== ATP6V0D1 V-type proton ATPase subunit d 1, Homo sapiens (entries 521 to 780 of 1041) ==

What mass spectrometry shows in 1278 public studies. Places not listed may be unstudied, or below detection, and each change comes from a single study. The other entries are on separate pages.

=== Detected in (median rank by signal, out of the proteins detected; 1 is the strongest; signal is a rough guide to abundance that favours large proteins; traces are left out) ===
pancreas [#1900 of 4400 (4 studies, 1700 to 2400)]
SK-N-SH cells [#1700 of 3300 (1 study)]
myoblasts (Homo sapiens with Zika virus) [#1700 of 3300 (1 study)]
cartilage chondrocytes [#1600 of 3100 (1 study)]
right atrial appendage [#1800 of 3900 (1 study)]
choroid plexus organoids [#2300 of 6300 (1 study)]
Hep3B2.1-7 cells [#2400 of 6600 (1 study)]
patient-derived glioblastoma cells [#1900 of 4100 (1 study)]
trigeminal ganglion [#1400 of 2300 (1 study)]
breast [#2400 of 6600 (2 studies, 1900 to 2900)]
fibroblastic foci [#1500 of 2700 (1 study)]
jejunal mucosa [#2300 of 6400 (1 study)]
embryoid bodies [#2500 of 7200 (1 study)]
H9 embryonic stem cells [#2000 of 4600 (1 study)]
A549-ACE2 cells [#2200 of 5700 (3 studies, 1800 to 2300)]
BT-549 cells [#2300 of 5900 (4 studies, 980 to 2700)]
monocyte-derived dendritic cells [#1400 of 2100 (1 study)]
SK-N-SH cells (Homo sapiens with West Nile virus) [#1700 of 3200 (1 study)]
NCI-H1568 cells [#2500 of 7200 (1 study)]
cervical squamous cell carcinoma cells [#2400 of 6300 (1 study)]
SW620 cells [#2400 of 6700 (4 studies, 980 to 2700)]
pluripotent stem cell-derived neurons [#1900 of 4100 (1 study)]
intracellular in epithelial cells (Pseudomonas aeruginosa with Homo sapiens) [#1900 of 4200 (1 study)]
fibroblasts (Homo sapiens with Human betaherpesvirus 5) [#2500 of 6900 (1 study)]
prostate cancer organoids [#2500 of 7100 (1 study)]
myotubes [#1800 of 3700 (2 studies, 1100 to 2600)]
fibroblasts (Homo sapiens with Murine respirovirus) [#2600 of 7300 (1 study)]
giant cell tumor of bone cells [#2500 of 7000 (1 study)]
liver [#2100 of 4800 (16 studies, middle half 1800 to 2200)]
HAP1 cells [#2500 of 7100 (11 studies, middle half 1600 to 2800)]
exocrine pancreas parenchyma [#2300 of 5900 (1 study)]
subcutaneous adipose tissue [#2100 of 4800 (2 studies, 2000 to 2200)]
HCT-15 cells [#2300 of 5900 (2 studies, 2000 to 2600)]
SK-N-SH cells (Homo sapiens with Japanese encephalitis virus) [#1700 of 3200 (1 study)]
MDA-MB-231-LM2 cells [#2300 of 5600 (1 study)]
ACHN cells [#1800 of 3400 (1 study)]
SK-BR-3 cells [#2300 of 5700 (2 studies, 2000 to 2600)]
hippocampal graft (Homo sapiens with Mus musculus) [#2600 of 7600 (1 study)]
pancreatic stroma [#2200 of 5300 (1 study)]
BLM cells [#2700 of 7700 (1 study)]
H226 cells [#1700 of 3100 (1 study)]
OCI-AML5 cells [#2300 of 5900 (1 study)]
thyroid gland [#2000 of 4100 (2 studies, 1400 to 2600)]
HMEC-1 cells [#1800 of 3300 (1 study)]
MDA-MB-231 cells [#2100 of 4900 (28 studies, middle half 1600 to 2600)]
BJ fibroblasts [#1500 of 2500 (1 study)]
intermediate monocytes [#2000 of 4100 (1 study)]
SK-N-BE(2) cells [#2500 of 6600 (2 studies, 2300 to 2700)]
DAOY cells [#2400 of 5900 (2 studies, 2200 to 2500)]
tear fluid [#1800 of 3200 (2 studies, 1200 to 2300)]
Caki-2 cells [#1800 of 3300 (1 study)]
HPAF-II cells [#1800 of 3400 (2 studies, 1200 to 2400)]
DKFZ-BT40 cells [#2300 of 5600 (1 study)]
anus [#1600 of 2600 (1 study)]
SKOV3-IP1 cells [#2500 of 6300 (1 study)]
SET-2 cells [#2400 of 5900 (1 study)]
MEL202 R625G-DEG cells [#2800 of 7900 (1 study)]
SW1990 cells [#2600 of 7000 (1 study)]
brainstem organoids [#1700 of 3000 (1 study)]
AsPC-1 cells [#2000 of 4000 (3 studies, 1600 to 2200)]
JeKo-1 cells [#2300 of 5500 (1 study)]
Caki-1 cells [#1800 of 3400 (1 study)]
teratoma [#1800 of 3400 (1 study)]
mitral valve [#1700 of 3000 (1 study)]
lung microvascular endothelial cells [#2100 of 4600 (1 study)]
NCI-H1975 cells [#2800 of 7900 (1 study)]
pancreatic cancer cells [#2500 of 6300 (3 studies, 1600 to 3200)]
bone marrow plasma cells [#2400 of 5900 (1 study)]
A549-ACE2 cells (Homo sapiens with Severe acute respiratory syndrome coronavirus 2) [#2400 of 5700 (3 studies, 1900 to 2400)]
SCC13 cells [#2100 of 4400 (1 study)]
HepAD38 cells [#2100 of 4400 (1 study)]
DLD-1 cells [#2800 of 7800 (4 studies, 1800 to 3200)]
GP2d cells [#2500 of 6200 (1 study)]
BT-474 cells [#2400 of 5800 (4 studies, 1300 to 3000)]
osteosarcoma cells [#2700 of 7100 (1 study)]
Caco-2 cells [#2500 of 6000 (4 studies, 1500 to 4200)]
KMS-34 cells [#2200 of 4700 (1 study)]
heart left ventricle [#2400 of 5500 (3 studies, 2100 to 3500)]
MM6 cells [#2500 of 5900 (1 study)]
prostate [#1600 of 2500 (3 studies, 500 to 1700)]
Panc 10.05 cells [#2400 of 5500 (1 study)]
HPAC cells [#2500 of 6100 (1 study)]
Capan-2 cells [#1600 of 2400 (3 studies, 1400 to 1900)]
hematopoietic stem cells [#1900 of 3500 (1 study)]
A549 cells (Homo sapiens with Severe acute respiratory syndrome coronavirus 2) [#2400 of 5500 (2 studies, 1400 to 3500)]
tumor [#2600 of 6200 (1 study)]
Kasumi-1 cells [#2200 of 4500 (2 studies, 940 to 3400)]
SGBS preadipocytes [#1700 of 2600 (1 study)]
LN-18 cells [#1500 of 2300 (1 study)]
blastocyst [#2500 of 5800 (1 study)]
frontal lobe [#1800 of 2900 (1 study)]
kidney organoids [#2000 of 3800 (2 studies, 2000 to 2100)]
A431/CCKBR cells [#1900 of 3500 (1 study)]
myocardium [#2500 of 6000 (1 study)]
451Lu cells [#2100 of 4000 (1 study)]
stem cell-derived cerebral organoids [#2500 of 5600 (1 study)]
HFFF2 cells (Homo sapiens with Human betaherpesvirus 5) [#2700 of 6800 (1 study)]
cancer cell lines [#2800 of 6900 (2 studies, 2000 to 3600)]
NCI-H1650 cells [#1900 of 3300 (1 study)]
Burkitt lymphoma tumor [#2300 of 4900 (1 study)]
OCI-AML3 cells [#2100 of 4100 (3 studies, 1100 to 2800)]
WPMY-1 cells [#1900 of 3100 (1 study)]
OCI-AML2 cells [#2400 of 5200 (2 studies)]
tonsil [#2400 of 5000 (1 study)]
anterior lens capsule [#2500 of 5500 (1 study)]
HMy2.C1R cells [#3000 of 7700 (1 study)]
ReN-derived astrocytes [#1600 of 2300 (1 study)]
OCI-Ly1 cells [#3000 of 7900 (1 study)]
skull bone marrow [#2200 of 4300 (1 study)]
iPSC-derived myoblasts [#2600 of 5700 (1 study)]
SW48 cells [#2000 of 3400 (1 study)]
OVSAHO cells [#2400 of 5000 (1 study)]
cortical plate [#1700 of 2600 (1 study)]
TT cells [#3100 of 8100 (1 study)]
1321N1 cells [#3600 of 11000 (1 study)]
colon cancer cells [#2700 of 6100 (1 study)]
NIH:OVCAR-3 cells [#2400 of 4900 (1 study)]
TIG-3 cells [#2800 of 6700 (1 study)]
VCaP cells [#2700 of 6300 (2 studies, 2500 to 3000)]
NT2-D1 cells [#2400 of 4800 (1 study)]
CHME3 cells [#2100 of 3800 (1 study)]
H1975 cells [#1900 of 3000 (1 study)]
colon [#2300 of 4400 (6 studies, 450 to 3000)]
synovial membrane [#2900 of 7000 (1 study)]
HFF cells infected with parasites (Toxoplasma gondii with Homo sapiens) [#2200 of 4000 (1 study)]
KG-1 cells [#2700 of 6000 (1 study)]
oral squamous cell carcinoma [#2400 of 4600 (1 study)]
QH cells [#2100 of 3500 (1 study)]
interventricular septum [#2600 of 5400 (1 study)]
A549 cells (Homo sapiens with Influenza B virus) [#2600 of 5300 (1 study)]
VL-17A cells [#2800 of 6100 (1 study)]
stem cell-derived islets [#2400 of 4700 (1 study)]
NLF cells [#2100 of 3600 (1 study)]
hepatocyte spheroids [#2000 of 3100 (2 studies, 1700 to 2200)]
ME-1 cells [#2700 of 5800 (1 study)]
skeletal muscle [#2400 of 4700 (3 studies, 1900 to 3100)]
Patu-T cells [#1900 of 2800 (1 study)]
T cells [#2300 of 4100 (4 studies, 1500 to 2500)]
stem cell-derived cardiomyocyte aggregates [#2300 of 4000 (1 study)]
SIG-M5 cells [#2800 of 5800 (1 study)]
SK-N-BE(2) cells (Homo sapiens with Human alphaherpesvirus 3) [#2700 of 5600 (1 study)]
UT-7 cells [#2800 of 5900 (1 study)]
colorectal cancer organoids [#2900 of 6300 (2 studies, 1500 to 4300)]
BT40 cells [#2500 of 4600 (1 study)]
colon mucosa [#2100 of 3300 (3 studies, 1800 to 2300)]
A549 cells (Homo sapiens with Human adenovirus C serotype 5) [#2700 of 5600 (1 study)]
ileum [#2200 of 3500 (1 study)]
SK-MEL-239 cells [#2500 of 4700 (1 study)]
NBL-S cells [#2300 of 3900 (1 study)]
cytotrophoblast progenitor cells [#2000 of 2900 (1 study)]
LNCaP AI cells [#3000 of 6700 (1 study)]
PNT1A cells [#2700 of 5300 (1 study)]
SCC-25 cells [#2100 of 3300 (1 study)]
SD-1 cells [#2800 of 5700 (1 study)]
EOL-1 cells [#2800 of 5900 (1 study)]
CD34+ hematopoietic stem/progenitor cells [#3100 of 7000 (1 study)]
OE33 cells [#2700 of 5500 (1 study)]
low-grade serous ovarian carcinoma cell lines [#2700 of 5500 (1 study)]
SK-MEL-147 cells [#3300 of 8000 (1 study)]
neuroblastoma cells [#2300 of 3800 (1 study)]
Expi293F cells [#2200 of 3400 (1 study)]
lymphoblastoid cells [#2300 of 3600 (2 studies, 1400 to 3100)]
Huh7 xenograft tumor (Homo sapiens with Mus musculus) [#2500 of 4400 (1 study)]
muscle-tendon tissue [#2100 of 3000 (1 study)]
imBMEP-A cells [#2200 of 3500 (1 study)]
RC-K8 cells [#3300 of 7800 (1 study)]
HaCaT cells (Homo sapiens with Human alphaherpesvirus 1) [#2900 of 5800 (1 study)]
MOLT-4 cells [#2800 of 5600 (2 studies, 2200 to 3400)]
femoral artery [#2300 of 3600 (1 study)]
thymus [#2100 of 3100 (1 study)]
Ewing sarcoma xenograft tumors (Homo sapiens with Mus musculus) [#2900 of 5600 (1 study)]
BxPC-3 cells [#2300 of 3400 (1 study)]
ECRF24 cells [#2200 of 3300 (1 study)]
T2 cells [#2700 of 4700 (1 study)]
left ventricle [#2900 of 5600 (4 studies, 2000 to 3400)]
MDA-MB-415 cells [#2500 of 4000 (1 study)]
HFFF2 cells [#3200 of 6700 (1 study)]
iPSC-derived endothelial cells [#3200 of 6700 (1 study)]
KM12L4a cells [#3000 of 5600 (1 study)]
HEL92.1.7 cells [#3000 of 5800 (1 study)]
CD4+CCR6+ T cells [#2800 of 5000 (1 study)]
D283 Med cells [#3900 of 9600 (1 study)]
bone marrow stromal stem cells [#2500 of 3700 (1 study)]
left atrium [#3000 of 5300 (1 study)]
U937 cells [#3200 of 5800 (5 studies, 2400 to 3300)]
HEK293T cells (Homo sapiens with Severe acute respiratory syndrome coronavirus 2) [#3000 of 5200 (1 study)]
AMO-1 cells [#3100 of 5300 (1 study)]
dermal lymphatic endothelial cells [#3000 of 4600 (1 study)]
KG-1a cells [#3400 of 6000 (1 study)]
GSC456 glioblastoma stem cells [#3700 of 7000 (1 study)]
peripheral blood leukocytes [#2800 of 4100 (1 study)]
hepatocytes [#3000 of 4500 (5 studies, 2000 to 3000)]
UM-UC-3 cells [#3200 of 5200 (1 study)]
mammary epithelial and breast cancer cell lines [#3000 of 4300 (1 study)]
KBM-7 cells [#4000 of 7500 (1 study)]
ERα-CALUX cells [#3200 of 4700 (1 study)]
T-ALL cells [#4000 of 7500 (1 study)]
right atrium [#3500 of 5200 (2 studies, 3400 to 3500)]
MD55A3 cells [#4400 of 7700 (1 study)]
NCI-H929 cells [#4700 of 8500 (1 study)]
memory T cells [#3800 of 5500 (1 study)]
trophectoderm-like cells [#5000 of 8600 (1 study)]
JJN-3 cells [#5000 of 8400 (1 study)]

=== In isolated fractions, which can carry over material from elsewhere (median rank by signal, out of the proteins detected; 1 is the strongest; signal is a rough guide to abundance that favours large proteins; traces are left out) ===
A549 cells, late endosomes (Homo sapiens with Influenza A virus) [#16 of 7200 (1 study)]
K562 cells, lysosomes [#44 of 3700 (1 study)]
HEK293T cells, lysosomes [#40 of 2700 (1 study)]
A549 cells, early endosomes (Homo sapiens with Influenza A virus) [#82 of 7400 (1 study)]
prefrontal cortex, small extracellular vesicles [#22 of 510 (1 study)]
NB-EBC1 cells, plasma membrane [#87 of 5000 (1 study)]
ARPE-19 cells, late endosomes [#64 of 2400 (1 study)]
NGP cells, plasma membrane [#100 of 5500 (1 study)]
Kelly cells, plasma membrane [#110 of 3400 (1 study)]
prefrontal cortex, large extracellular vesicles [#72 of 1100 (1 study)]
metastatic melanoma tissue, extracellular vesicles [#170 of 6000 (1 study)]
SK-N-BE(2)-C cells, plasma membrane [#170 of 4900 (1 study)]
melanoma cells, 80S monosomes [#39 of 250 (1 study)]
IMR-90 cells, lysosomes [#90 of 1300 (1 study)]
NBL-S cells, plasma membrane [#180 of 4800 (1 study)]
foreskin fibroblasts, nucleus [#180 of 4500 (1 study)]
NLF cells, plasma membrane [#180 of 4300 (1 study)]
iPSC-derived cardiac fibroblast matrix, decellularized extracellular matrix [#220 of 5700 (1 study)]
SH-SY5Y cells, plasma membrane [#230 of 4600 (1 study)]
angular gyrus, sarkosyl-insoluble fraction [#300 of 7500 (1 study)]
melanoma cells, 60S ribosomal subunits [#50 of 200 (1 study)]
frontal cortex, extracellular matrix [#110 of 900 (1 study)]
engineered vascular tissue, ECM-enriched extract (guanidine) [#330 of 7800 (1 study)]
SK-N-AS cells, plasma membrane [#270 of 4400 (1 study)]
IMR-5 cells, plasma membrane [#280 of 4500 (1 study)]
brain white matter, myelin [#280 of 4600 (1 study)]
HEK293T cells, REEP5-positive ER membrane vesicles [#260 of 3700 (1 study)]
ARPE-19 cells, early endosomes [#220 of 2600 (1 study)]
K562 cells, lysosomal insoluble fraction [#260 of 3600 (1 study)]
substantia nigra, synaptosomes [#150 of 1100 (1 study)]
white matter, extracellular vesicles [#270 of 3500 (1 study)]
brain, extracellular matrix [#160 of 1200 (1 study)]
engineered vascular tissue, soluble extract [#430 of 8100 (1 study)]
cerebral cortex, synaptoneurosomes [#370 of 5400 (1 study)]
brain, extracellular vesicles [#250 of 2400 (2 studies, 160 to 350)]
retina, RIPA buffer extract [#390 of 4600 (1 study)]
HEK293T cells, microsomes [#460 of 6400 (1 study)]
neuroblastoma xenograft, plasma membrane [#390 of 4300 (1 study)]
MRC-5 cells, membranes [#320 of 2800 (1 study)]
K562 cells, mitochondria insoluble fraction [#320 of 2700 (1 study)]
HEK293 cells, mitochondria [#540 of 7000 (2 studies, 460 to 610)]
HEK293T cells, SEC61b-positive ER membrane vesicles [#290 of 1700 (1 study)]
lung fibroblasts, extracellular matrix [#210 of 850 (1 study)]
retinal pigment epithelium, mitochondria-enriched fraction [#480 of 4100 (1 study)]
IMR-90 cells, insoluble fraction [#640 of 7300 (1 study)]
T128 cells, cell surface [#410 of 2800 (1 study)]
Ewing sarcoma xenograft tumors, plasma membrane (Homo sapiens with Mus musculus) [#330 of 1800 (1 study)]
HCT116 cells, membranes [#480 of 3800 (1 study)]
SH-SY5Y cells, extracellular neuromelanin-like granules [#370 of 1900 (1 study)]
substantia nigra, neuromelanin granules [#360 of 1800 (1 study)]
middle frontal gyrus, membranes [#350 of 1700 (1 study)]
blood plasma, extracellular vesicles [#380 of 1800 (3 studies, 200 to 600)]
dermal fibroblasts, extracellular matrix [#330 of 1400 (1 study)]
vascular smooth muscle cells, extracellular vesicles [#560 of 3900 (1 study)]
angular gyrus, Sarkosyl-soluble fraction [#580 of 4000 (1 study)]
frontal cortex, high-speed pellet [#310 of 1100 (1 study)]
HEK293 cells, polysome fractions 9-10 [#510 of 2900 (1 study)]